# Targeted polar metabolites in cultured chondrocytes from healthy human knee cartilage (HILIC Orbitrap, negative mode)

Chondrocytes were isolated by enzymatic digestion from femoral condyle and tibial plateau cartilage of healthy donors and grown in culture. A small panel of amino acids, TCA-cycle intermediates and nucleotide cofactors was measured in the cell extracts. These cells serve as the non-osteoarthritic reference for the study.

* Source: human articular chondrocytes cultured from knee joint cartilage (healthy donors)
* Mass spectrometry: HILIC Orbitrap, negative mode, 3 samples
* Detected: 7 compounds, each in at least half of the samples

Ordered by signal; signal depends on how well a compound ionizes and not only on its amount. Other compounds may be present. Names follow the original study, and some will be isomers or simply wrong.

| Rank | Name |
| --- | --- |
| 1 | Glutamic acid |
| 2 | Malic acid |
| 3 | Aspartic acid |
| 4 | ATP |
| 5 | NAD+ |
| 6 | Fumaric acid |
| 7 | NADH |

Glutamate dominates the panel, with malate a distant second overall and the highest of the TCA-cycle intermediates measured. NAD+ clearly exceeds NADH. Signal from different compounds also reflects ionization efficiency, so the order is only approximate.